Title: HIT domain-containing protein (FHIT) in Cavia porcellus

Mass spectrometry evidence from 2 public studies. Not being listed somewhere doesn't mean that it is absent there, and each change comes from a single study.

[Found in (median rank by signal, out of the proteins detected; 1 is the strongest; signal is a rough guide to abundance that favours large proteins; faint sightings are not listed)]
* retina	#3000 of 6600 (1 study)
* choroid	#4200 of 6700 (1 study)

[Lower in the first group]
* left ventricle free wall of guinea pig hearts; aortic constriction plus isoproterenol heart failure vs sham control: 1.3-fold (n=4)